## Smcp (Sperm mitochondrial-associated cysteine-rich protein), Mus musculus

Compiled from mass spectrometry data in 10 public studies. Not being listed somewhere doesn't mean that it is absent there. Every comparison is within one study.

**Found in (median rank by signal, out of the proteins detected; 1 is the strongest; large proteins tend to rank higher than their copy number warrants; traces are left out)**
- testis	rank 510 of 4400 (6 studies, 110 to 2900)
- round spermatids	rank 640 of 5200 (1 study)
- sperm	rank 750 of 4600 (2 studies, 610 to 890)

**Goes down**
- human aromatase overexpression (AROM+) vs wild type — testis of 11-month-old male mice — 6.3-fold (n=3)
- Mov10l1 conditional knockout vs littermate control — testes of adult mice — quantified only in Control (n=5)
- NHWD870 (4 mg/kg, 3 weeks) vs untreated — testis of six-week-old male C57 mice — 1.7-fold (n=3)